Mus musculus Xpo6 (Exportin-6)

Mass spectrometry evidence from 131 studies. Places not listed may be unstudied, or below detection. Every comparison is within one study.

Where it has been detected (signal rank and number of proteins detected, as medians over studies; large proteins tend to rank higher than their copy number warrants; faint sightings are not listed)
- tail tendon  #140 of 2300 (1 study)
- fetal liver HSPCs  #390 of 3800 (1 study)
- activated CD4+ T cells  #990 of 4600 (2 studies, 870 to 1100)
- primary neurons  #1500 of 9200 (1 study)
- MIN6 cells  #1400 of 8300 (1 study)
- immortalized macrophages  #1500 of 4900 (1 study)
- B16-F10 cells  #2200 of 7400 (1 study)
- cortex  #2200 of 6700 (1 study)
- immortalized bone marrow-derived macrophages  #2200 of 5100 (1 study)
- embryo head  #2600 of 7400 (1 study)
- B cells  #2600 of 6800 (2 studies, 1900 to 3200)
- bone marrow inflammatory monocytes  #2500 of 6700 (1 study)
- Th17 cells  #2400 of 6000 (1 study)
- anterior presomitic mesoderm  #2700 of 7500 (1 study)
- somites  #2700 of 7500 (1 study)
- activated B cells  #2800 of 7800 (2 studies)
- colon epithelial cells  #2900 of 7700 (1 study)
- posterior presomitic mesoderm  #2900 of 7400 (1 study)
- embryonic stem cells  #2900 of 6800 (8 studies, middle half 2400 to 3600)
- naive CD4+ T cells  #2400 of 4500 (1 study)
- MH22a cells  #2800 of 6300 (1 study)
- N9 microglia  #2900 of 6300 (1 study)
- spinal cord macrophages  #3400 of 8400 (1 study)
- Th2 cells  #3200 of 7200 (2 studies, 2800 to 3600)
- NSC-34 cells  #3000 of 6300 (1 study)
- gastruloids  #2900 of 5500 (1 study)
- round spermatids  #3100 of 6100 (2 studies, 2800 to 3300)
- hippocampus  #3300 of 7000 (4 studies, 2300 to 5000)
- testis  #3100 of 5900 (5 studies, 1700 to 4400)
- lymph node T cells  #3400 of 7000 (1 study)
- forearm bone  #3200 of 6400 (1 study)
- neocortex  #2900 of 5100 (1 study)
- bone marrow-derived macrophages  #3400 of 7000 (2 studies, 3300 to 3500)
- embryo  #3300 of 5700 (1 study)
- NIH-3T3 cells  #3600 of 6800 (2 studies, 3000 to 4100)
- cytotoxic T cells  #3500 of 6600 (5 studies, 3400 to 3700)
- head  #3300 of 5800 (1 study)
- cortical astrocytes  #3600 of 6500 (1 study)
- activated splenocytes  #3200 of 5000 (1 study)
- cortical neurons (Mus musculus with West Nile virus)  #3100 of 4800 (1 study)
- CD8+ T cells  #3700 of 6800 (8 studies, middle half 3500 to 3900)
- liver  #3500 of 5900 (5 studies, 2800 to 4900)
- cerebellum  #3600 of 6000 (1 study)
- spleen  #4300 of 8600 (3 studies, 4300 to 5500)
- ML-1 cells  #3900 of 7000 (1 study)
- T cells  #3900 of 6800 (2 studies)
- spleen B cells  #3700 of 5900 (2 studies, 3600 to 3700)
- CD4+ T cells  #4000 of 7100 (5 studies, 2200 to 4600)
- blood myeloid cells  #3700 of 6000 (1 study)
- Hepa 1-6 cells  #4300 of 7800 (1 study)
- podocytes  #4200 of 7400 (1 study)
- AML cells  #3700 of 5600 (1 study)
- microglia  #4600 of 8500 (2 studies, 3700 to 5400)
- tenocytes  #3900 of 6200 (1 study)
- cortical neurons  #3900 of 5900 (2 studies, 3300 to 4400)
- γδT17 cells  #3900 of 6100 (1 study)
- spinal cord neural stem cells  #3700 of 5400 (1 study)
- nucleus accumbens  #3700 of 5400 (1 study)
- IMG microglial cells  #4500 of 7700 (2 studies, 4300 to 4700)
- BV-2 cells  #4300 of 7100 (2 studies, 3400 to 5200)
- spermatocytes  #4300 of 7000 (1 study)
- brain  #4200 of 6600 (5 studies, 3700 to 5800)
- embryonic fibroblasts  #4300 of 6900 (9 studies, middle half 4200 to 4400)
- femur  #4100 of 6200 (1 study)
- striatum  #4700 of 8300 (2 studies, 4300 to 5200)
- pelvis  #4100 of 6100 (1 study)
- blood progenitor cells  #4900 of 8300 (1 study)
- kidney  #5100 of 8700 (2 studies, 4500 to 5700)
- cerebral cortex  #4700 of 7200 (3 studies, 2200 to 5900)
- spermatogonia  #4700 of 7300 (1 study)
- thymus  #5100 of 7900 (2 studies, 4800 to 5500)
- pancreatic cancer cells  #4900 of 7100 (1 study)
- glomeruli  #5800 of 9700 (1 study)
- fibroblasts  #5200 of 7900 (1 study)
- hippocampal neurons  #5300 of 8000 (1 study)
- hepatoma cells  #5600 of 8600 (1 study)
- dorsal root ganglion  #5700 of 8800 (2 studies, 5500 to 6000)
- lung  #6500 of 9700 (1 study)

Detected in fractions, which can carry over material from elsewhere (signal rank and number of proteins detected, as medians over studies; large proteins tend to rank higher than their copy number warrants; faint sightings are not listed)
- brain endothelial cells, extracellular vesicles  #610 of 4900 (1 study)
- embryonic stem cells, chromatin  #880 of 7900 (1 study)

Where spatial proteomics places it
- cytoplasm  liver

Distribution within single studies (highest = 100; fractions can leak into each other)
- fractions of neural stem cells: cytosol 100, whole 61, nucleus 14
- fractions of 4T1 cells: blebbisomes 100, large extracellular vesicles 88, small extracellular vesicles 78, 2800 g pellet 41

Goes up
- 72 h vs 0 h — mouse embryonic stem cell-derived gastruloids — 1.7x (n=3)
- 96 h vs 0 h — mouse embryonic stem cell-derived gastruloids — 1.6x (n=3)
- 120 h vs 0 h — mouse embryonic stem cell-derived gastruloids — 1.7x (n=3)

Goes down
- wild-type Citrobacter rodentium infection vs uninfected — intestinal epithelial cells isolated from the colon of mice — 1.5x (n=2)
- 4 weeks vs 1 week of age — kidney of C57BL/6J mice — 2.3x (n=10)
- IL-4 vs untreated — cultured primary mouse mast cells — 2.2x (n=4)
- IgE and IL-4 vs untreated — cultured primary mouse mast cells — 2.7x (n=4)
- IL-4 and IL-33 vs untreated — cultured primary mouse mast cells — 2x (n=4)

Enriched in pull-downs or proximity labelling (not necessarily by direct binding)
- EdU pulse vs DMSO control, harvested immediately — streptavidin pull-downs of EdU-labelled DNA-bound proteins from murine polyomavirus-infected C57 mouse embryonic fibroblasts — quantified only in Pulse EdU (n=5)

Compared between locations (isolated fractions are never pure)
- kidney vs brain — Mus musculus — 1.7x lower (n=2)
- nucleus vs whole cell input — mouse neural stem cells — 4.2x lower (n=4)
- nucleus vs cytosol — mouse neural stem cells — 7.1x lower (n=4)

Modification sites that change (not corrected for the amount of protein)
- S208 phosphorylation (Q924Z6): LY2090314 (100 nM, 20 min) vs DMSO — mouse 3T3-L1 adipocytes differentiated in culture — 8.3x lower (n=4)
- S211 phosphorylation (Q924Z6): dexamethasone vs untreated, both insulin-stimulated — mouse 3T3-L1 adipocytes differentiated in culture — 5x lower (n=4)
- S219 phosphorylation (Q924Z6): insulin (100 nM, 10 min) vs no insulin, in control cells — mouse 3T3-L1 adipocytes differentiated in culture — 7.5x higher (n=6)
- S219 phosphorylation (Q924Z6): chronic insulin vs untreated, both insulin-stimulated — mouse 3T3-L1 adipocytes differentiated in culture — 6.1x lower (n=4)
- S598 and/or S611 phosphorylation (Q924Z6): insulin stimulation vs no insulin, both untreated — 3T3-L1 adipocytes differentiated in culture from fibroblasts — 2.4x lower (n=4)
- T204 phosphorylation (Q924Z6): LY2090314 (100 nM, 20 min) vs DMSO — mouse 3T3-L1 adipocytes differentiated in culture — 8.3x lower (n=4)
- T204 phosphorylation (Q924Z6): JAK2 V617F vs wild-type JAK2, both untreated — mouse Ba/F3 pro-B cells expressing JAK2 — 1.6x higher (n=4)
- T204 phosphorylation (Q924Z6): Ybx1 shRNA knockdown vs non-targeting shRNA — mouse Ba/F3 pro-B cells expressing JAK2 V617F — 1.5x lower (n=4)
- T204 phosphorylation (Q924Z6): 32 °C vs 37 °C, both in 350 mOsm/l medium — quiescent primary lung fibroblasts from mice, grown to confluence in culture — 1.3x higher (n=2)